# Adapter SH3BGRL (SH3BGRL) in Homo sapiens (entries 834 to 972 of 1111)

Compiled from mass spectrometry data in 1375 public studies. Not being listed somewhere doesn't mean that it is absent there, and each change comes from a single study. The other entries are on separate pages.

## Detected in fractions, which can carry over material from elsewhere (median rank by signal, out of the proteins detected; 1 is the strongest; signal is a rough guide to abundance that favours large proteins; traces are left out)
• IMR-90 cells, soluble fraction [rank 980 of 7100 (1 study)]
• MCF10A cells, extracellular vesicles [rank 540 of 2100 (1 study)]
• A549 cells, early endosomes (Homo sapiens with Influenza A virus) [rank 1000 of 7400 (1 study)]
• iPSC-derived astrocytes, extracellular vesicles [rank 740 of 3600 (1 study)]
• MEG-01 cells, secretome [rank 600 of 2300 (1 study)]
• brain white matter, myelin [rank 840 of 4600 (1 study)]
• pancreatic stellate cells, culture medium [rank 580 of 2100 (1 study)]
• dental pulp stem cells, culture medium [rank 620 of 2300 (1 study)]
• stem cells from human exfoliated deciduous teeth, culture medium [rank 600 of 2100 (1 study)]
• HT-29 cells, culture medium [rank 610 of 2200 (1 study)]
• HPDE cells, culture medium [rank 580 of 2000 (1 study)]
• pancreatic ductal adenocarcinoma cells, secretome [rank 740 of 3100 (1 study)]
• spinal cord, synaptoneurosomes [rank 990 of 5500 (1 study)]
• white matter, extracellular vesicles [rank 800 of 3500 (1 study)]
• KG-1a cells, SMA-resistant membranes [rank 710 of 2700 (1 study)]
• HCT116 cells, culture medium [rank 680 of 2500 (1 study)]
• apoptotic bodies, extracellular vesicles [rank 660 of 2200 (1 study)]
• iPSC-derived astrocytes, extracellular vesicles (Homo sapiens with JC polyomavirus) [rank 840 of 3600 (1 study)]
• angular gyrus, sarkosyl-insoluble fraction [rank 910 of 4000 (1 study)]
• HCT116 cells, cytoplasm [rank 830 of 3200 (1 study)]
• A549 cells, late endosomes (Homo sapiens with Influenza A virus) [rank 1200 of 7200 (1 study)]
• nasal epithelial cells, mucus [rank 1000 of 4000 (1 study)]
• angular gyrus, Sarkosyl-soluble fraction [rank 1100 of 4000 (1 study)]
• retina, RIPA buffer extract [rank 1200 of 4600 (1 study)]
• metastatic melanoma tissue, extracellular vesicles [rank 1400 of 6000 (1 study)]
• cerebral cortex, synaptoneurosomes [rank 1400 of 5400 (1 study)]
• LS1034 cells, culture medium [rank 1700 of 5700 (1 study)]

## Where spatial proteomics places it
• cytosol [U2OS cells, NCI-H1568 cells, NCI-H1975 cells, NCI-H2009 cells, Flp-In 293 cells, HFFF2 cells, HEK293 cells, SGBS adipocytes, SGBS preadipocytes, THP-1 cells, iNeurons, A549 cells]

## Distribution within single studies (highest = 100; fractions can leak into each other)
• haematopoietic and lymphoid cancer cell lines 100, skin cancer cell lines 32, breast cancer cell lines 31, kidney cancer cell lines 24, down to biliary tract cancer cell lines 6
• MCF7 cells 100, HCC1569 cells 75, HCC70 cells 63, BT-549 cells 44, down to SK-BR-3 cells 15
• MCF7 cells 100, HCC1143 cells 89, HCC38 cells 82, HCC1419 cells 67, down to BT-20 cells 32
• MDA-MB-453 cells 100, BT-549 cells 92, HCC1937 cells 88, MDA-MB-231 cells 74, down to HCC2157 cells 32
• Kupffer cells 100, hepatic stellate cells 26, liver sinusoidal endothelial cells 17, hepatocytes 2
• foreskin fibroblasts 100, embryoid bodies 59, induced pluripotent stem cells 48
• induced pluripotent stem cells 100, HT-29 cells 61, RKO cells 51
• MDA-MB-415 cells 100, MCF7 cells 74, T47D cells 19, HCC1937 cells 12, down to BT-20 cells 7
• epidermis 100, subcutis 53, dermis 31, stratum corneum 27
• MM1 cells 100, Kasumi-1 cells 86, Mono-Mac-6 cells 80, SET-2 cells 79, down to HL-60 cells 29
• G-361 cells 100, SK-MEL-1 cells 90, RPMI-7951 cells 45, SK-MEL-3 cells 43, down to A375 cells 37
• Kasumi-10 cells 100, COG-LL-355h cells 81, TMD5 cells 73, 380 cells 65, down to TANOUE cells 28
• TT cells 100, KYSE-270 cells 4, SU.86.86 cells 3
• foreskin fibroblasts 100, embryonic stem cells 45, 2102Ep cells 31
• medial ganglionic eminence 100, lateral ganglionic eminence 63, dorsal subventricular zone 44, striatum 37, down to cerebellar cortex 23
• vertebra 100, skull 83, pelvis 47
• stromal vascular fraction 100, white adipose tissue 82, adipocytes 33
• RPE1 cells 100, U2OS cells 66, HEK293T cells 59, HCT116 cells 36
• SNU-387 cells 100, PH5CH hepatocytes 35, HLE cells 26, PLC/PRF/5 cells 26, down to HuH-6 cells 1
• MCF7 cells 100, Jurkat cells 44, SK-MEL-2 cells 37, SK-MEL-147 cells 35, down to A431 cells 8
• colorectal cancer cell lines culture medium 100, cancer-associated fibroblasts culture medium 73, pancreatic cancer cell lines culture medium 43, lung cancer cell lines culture medium 37
• Panc 10.05 cells 100, PANC-1 cells 85, AsPC-1 cells 56, SW1990 cells 41, down to HPAC cells 34
• SNU-387 cells 100, PH5CH-LTm cells 48, PH5CH cells 35, PH5CM-LTb1 cells 32, down to Huh-6 cells 1
• NCI-H1975 cells culture medium 100, NCI-H1437 cells culture medium 79, NCI-H23 cells culture medium 39
• pancreatic stellate cells 100, PANC-1 and stellate cell co-culture 60, PANC-1 cells 50
• KURAMOCHI cells 100, IGROV1 cells 82, SK-OV-3 cells 76, OVSAHO cells 73, down to JHOC-5 cells 32
• fractions of neural stem cells: cytosol 100, whole 72, nucleus 37
• MOLM-16 cells 100, K562 cells 41, NOMO-1 cells 21
• fractions of MDA-MB-231 cells: large extracellular vesicles 100, blebbisomes 60, motile vesicles 45, small extracellular vesicles 18

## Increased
• PeS-9 (4 µM, 48 h) vs DMSO vehicle [human 22Rv1 prostate cancer cells]: quantified only in PeS-9 48 h (n=3)
• vemurafenib (24 h) vs untreated [human A375 melanoma cells]: 1.8x (n=3)
• gefitinib (48 h) vs untreated, both with control siRNA [human A431 epidermoid carcinoma cells]: 1.3x (n=3)
• 24 h after induction vs uninduced, both DMSO vehicle [chromatin fraction of human BLaER1 cells]: 1.9x (n=3)
• activated platelet-rich plasma vs platelet-poor plasma [blood plasma fractions of elderly patients after depletion of abundant proteins]: 3.7x (n=32)
• 7 days storage vs immediate processing, citrate tube [large extracellular vesicles isolated from blood plasma of healthy adults]: 4.4x (n=3)
• 20 µM E2 vs untreated [human BT474 breast cancer cells]: 1.7x (n=4)
• SARS-CoV-2 infection (24 h) vs mock [human Calu-3 cells]: 2.7x (n=3)
• hESC-macrophage engraftment vs no macrophages, day 3 [engineered cardiac microtissues from human embryonic stem cell-derived cardiomyocytes and fibroblasts]: 1.9x (n=7)
• TWS119 (7 µmol/L) vs DMSO [chronically stimulated human primary CD8+ T cells expanded in culture]: 2x (n=3)
• day 43 vs day 0 of differentiation [human cerebral organoids derived from stem cells]: 1.6x (n=4)
• day 70 vs day 0 of differentiation [human cerebral organoids derived from stem cells]: 2x (n=4)
• day 120 vs day 0 of differentiation [human cerebral organoids derived from stem cells]: 2.2x (n=4)
• 0.1% blood spike-in vs no blood [cerebrospinal fluid from human donors]: 5.9x (n=4)
• 1% blood spike-in vs no blood [cerebrospinal fluid from human donors]: 11x (n=4)
• inflamed Crohn's disease vs non-IBD control [colon mucosa from surgical resections of humans]: 1.6x (n=8)
• L37AY40A mutant anastellin (30 µM, 24 h) vs untreated [conditioned basal media from primary human coronary artery smooth muscle cells]: 1.8x (n=3)
• cortical organoids (IDMA medium) vs undifferentiated iPSCs [10-week cortical organoids differentiated from human induced pluripotent stem cells vs human induced pluripotent stem cells (UCLiOO017-A-1 line)]: 2.8x (n=3)
• Torin vs DMSO [cultured human cells (FamC set)]: 1.5x (n=4)
• 60 days of differentiation vs undifferentiated stem cells [human neocortex-derived neuroepithelial stem cell cultures]: 1.7x (n=3)
• 90 days of differentiation vs undifferentiated stem cells [human neocortex-derived neuroepithelial stem cell cultures]: 2.3x (n=3)
• 120 days of differentiation vs undifferentiated stem cells [human neocortex-derived neuroepithelial stem cell cultures]: 2.2x (n=2)
• YRDC knockdown vs control knockdown, both in high threonine medium [human GSC456 glioblastoma stem cells]: 1.3x (n=4)
• gefitinib-resistant HCC827/GR vs parental HCC827 [human HCC827 lung adenocarcinoma cells]: 1.6x (n=3)
• TGFB1 (10 ng/mL, 48 h) vs untreated [human HCCLM3 hepatocellular carcinoma cells]: 1.5x (n=3)
• MRPS27 knockout vs wild type [human HEK293 cells]: 2.4x (n=4)
• COX6B1 knockout vs wild type [human HEK293 cells]: 1.6x (n=3)
• HNF4A DNA-binding domain deletion vs wild type, at day 9 [hepatic progenitor cells (day 9 of differentiation) derived from human embryonic stem cells]: 1.7x (n=4)
• HNF4A DNA-binding domain deletion vs wild type, at day 16 [immature hepatocytes (day 16 of differentiation) derived from human embryonic stem cells]: 1.8x (n=4)
• PSTK knockout vs wild type, both treated with BSO [human HT-1080 cells]: 1.7x (n=5)
• ionizing radiation-induced senescence vs proliferating cells [human hTERT RPE-1 retinal pigment epithelial cells]: 2.1x (n=4)
• Ngn2-induced neurons (18 days) vs hiPSCs [human hiPSC-derived Ngn2-induced neurons vs human hiPSCs]: 2.1x (n=2)
• day 2 vs day 0 of neuronal differentiation [H9 human embryonic stem cells differentiating into induced neurons by NGN2 induction]: 1.4x (n=2)
• day 4 vs day 0 of neuronal differentiation [H9 human embryonic stem cells differentiating into induced neurons by NGN2 induction]: 1.5x (n=2)
• day 6 vs day 0 of neuronal differentiation [H9 human embryonic stem cells differentiating into induced neurons by NGN2 induction]: 1.5x (n=2)
• day 8 vs day 0 of neuronal differentiation [H9 human embryonic stem cells differentiating into induced neurons by NGN2 induction]: 1.9x (n=2); this study has 2 more such comparisons
• 9 days of differentiation vs undifferentiated iPSCs [human iPSC-derived NGN2-induced glial-free excitatory neurons (igNeurons) differentiated from iPSCs]: 3.4x (n=3)
• day 7 of neuronal induction vs undifferentiated iPSCs [human iPSC-derived cells carrying doxycycline-inducible NGN2, cultured feeder-free]: 1.7x (n=3)
• day 14 of neuronal induction vs undifferentiated iPSCs [human iPSC-derived cells carrying doxycycline-inducible NGN2, cultured feeder-free]: 1.8x (n=3)
• Crohn's disease vs healthy control [intestinal biopsies (ileum or colon) from newly diagnosed, treatment-naive patients and healthy controls]: 1.5x (n=67)
• day 60 vs day 5 of maturation, wild type [human iPSC-derived cardiomyocytes]: 3.7x (n=3)
• day 60 vs day 5 of maturation, cTnC D65A mutant [human iPSC-derived cardiomyocytes]: 4.4x (n=3)
• day 10 of neuronal differentiation vs undifferentiated iPSCs [human KOLF2.1J iPSCs differentiated into neurons in culture]: 1.9x (n=5)
• day 14 of neuronal differentiation vs undifferentiated iPSCs [human KOLF2.1J iPSCs differentiated into neurons in culture]: 1.9x (n=5)
• day 21 of neuronal differentiation vs undifferentiated iPSCs [human KOLF2.1J iPSCs differentiated into neurons in culture]: 2x (n=5)
• day 28 of neuronal differentiation vs undifferentiated iPSCs [human KOLF2.1J iPSCs differentiated into neurons in culture]: 1.7x (n=5)
• day 1 vs day 0 of doxycycline-induced NGN3 differentiation [human NGN3-inducible iPSC-derived neurons (NGN3m line) differentiated in culture]: 1.7x (n=3)
• PMA vs untreated, in SNORD127-inactivated cells [human K562 cells with SNORD127 gene inactivated]: 2.1x (n=3)
• PMA vs untreated, in SNORD98-inactivated cells [human K562 cells with SNORD98 gene inactivated]: 1.7x (n=4)
• PMA vs untreated, in SNORD91A-inactivated cells [human K562 cells with SNORD91A gene inactivated]: 2.2x (n=4)
• ATP6V1E1 knockdown vs non-targeting control [lysosomes isolated by Lyso-IP from human K562 CRISPRi cells (total lysosomal extract)]: 1.7x (n=3)
• chromophobe renal cell carcinoma tumour vs adjacent healthy kidney tissue [adjacent non-tumour kidney tissue from patients with chromophobe renal cell carcinoma]: 1.9x (n=10)
• day 34 vs day 22 of differentiation [kidney organoids differentiated from human induced pluripotent stem cells]: 1.7x (n=3)
• lymphocyte-rich hepatocellular carcinoma vs adjacent normal tissue [formalin-fixed paraffin-embedded liver tissue from patients with hepatocellular carcinoma]: 3.1x (n=13)
• severe alcohol-related hepatitis vs healthy liver [RIPA-soluble protein fraction of human liver tissue]: 2.1x (n=11)
• alcohol-related cirrhosis vs healthy liver [RIPA-soluble protein fraction of human liver tissue]: 2x (n=11)
• LNCaP prostate cancer cells vs benign RWPE-1 cells, both in MEM [human LNCaP prostate cancer cells vs human RWPE-1 benign prostate epithelial cells]: 1.9x (n=3)
• 10 nM R1881 vs ethanol vehicle [human LNCaP cells grown in charcoal-stripped serum medium]: 2.5x (n=3)
• day 15 of differentiation vs day 0, wild type [human LUHMES cells differentiated towards neurons in culture]: 3.3x (n=3)
• TGF-β1 (10 days) vs untreated [human MCF10A cells]: 1.7x (n=2)
• long-term estrogen-deprived (LTED) vs parental, both serum-starved and unstimulated [human MCF7 breast cancer cells]: 2.1x (n=3)
• long-term estrogen-deprived (LTED) cells in their own estrogen-free medium vs parental cells in normal medium [human MCF7 breast cancer cells]: 3x (n=3)
• long-term estrogen deprivation vs parental regular medium [human MCF7 breast cancer cells]: 2.5x (n=3)
• cisplatin-resistant vs cisplatin-sensitive [human MDA-MB-231 triple-negative breast cancer cells]: 1.8x (n=3)
• CD44 siRNA knockdown vs control [human MDA-MB-231 breast cancer cells]: 1.3x (n=3)
• palbociclib (7 days) vs DMSO, in serum-containing medium [human MDA-MB-231 breast cancer cells]: 2.2x (n=2)
• palbociclib (7 days) vs DMSO, serum-free medium for the last 24 h [human MDA-MB-231 breast cancer cells]: 2x (n=3)
• palbociclib (7 days) vs DMSO [serum-free culture medium of human MDA-MB-231 breast cancer cells]: 1.7x (n=3)
• radioresistant vs parental (radiosensitive) [human MDA-MB-231 triple-negative breast cancer cells]: 1.7x (n=3)
• formalin-fixed paraffin-embedded vs fresh frozen preservation [WHO grade I meningioma tumour tissue from patients]: 2.7x (n=8)
• CAF-induced MDSC vs immature dendritic cells [monocyte-derived myeloid cells from healthy human blood donors]: 1.6x (n=3)
• IGF1 supplementation vs none, day 5 of differentiation [primary human myotubes differentiated in culture from skeletal muscle myoblasts in serum-free medium]: 1.9x (n=4)
• IGF1 supplementation vs none, day 8 of differentiation [primary human myotubes differentiated in culture from skeletal muscle myoblasts in serum-free medium]: 2.9x (n=4)
• day 21 neural stem cells vs day 0 iPSCs [3D neural stem cell spheroids derived from human SBAD2 iPSCs by neural induction vs human SBAD2 induced pluripotent stem cells]: 2.9x (n=5)
• MEK inhibitor (72 h) vs DMSO [human high-grade serous ovarian cancer cells]: 1.7x (n=3)
• RMC-7977 (168 h) vs DMSO [human PANC-1 pancreatic cancer cells]: 1.8x (n=3)
• pancreatoblastoma vs normal [formalin-fixed paraffin-embedded pancreas tissue from people]: 1.6x (n=9)
• pancreatic ductal adenocarcinoma vs normal [formalin-fixed paraffin-embedded pancreas tissue from people]: 1.6x (n=9)
• sotorasib (5 days) vs DMSO [human pancreatic ductal adenocarcinoma cells]: 2.2x (n=3)
• PC3 prostate cancer cells vs benign RWPE-1 cells, both in MEM [human PC3 prostate cancer cells vs human RWPE-1 benign prostate epithelial cells]: 5.8x (n=3)
• cisplatin-induced drug-resistant cells vs parental [single human PC3 prostate cancer cells]: 2.2x (n=72)